# SAOUHSC_01282 – Glutathione peroxidase in Staphylococcus aureus

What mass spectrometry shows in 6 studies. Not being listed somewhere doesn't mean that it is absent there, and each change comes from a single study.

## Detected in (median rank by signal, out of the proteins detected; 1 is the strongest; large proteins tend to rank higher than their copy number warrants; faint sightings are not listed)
• cultured cells  #570 of 1500 (5 studies, 360 to 800)

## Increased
• A549 cell infection environment vs TSB medium — ciprofloxacin-resistant Staphylococcus aureus (strain NCTC 8325 background) — 1.7x (n=3)
• A549 cell infection environment vs TSB medium — ciprofloxacin-sensitive Staphylococcus aureus (strain NCTC 8325 background) — 1.6x (n=3)

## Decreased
• pknB deletion vs wild type — Staphylococcus aureus cultures exposed to acidic DMEM — 1.6x (n=4)

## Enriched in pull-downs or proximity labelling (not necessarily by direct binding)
• MpPPyneOX probe pull-down vs DMSO control pull-down — streptavidin pull-downs of desthiobiotin-clicked proteins from Staphylococcus aureus NCTC 8325 cells — 4x (n=3)
• iBynePOX probe pull-down vs DMSO control pull-down — streptavidin pull-downs of desthiobiotin-clicked proteins from Staphylococcus aureus NCTC 8325 cells — 2.7x (n=3)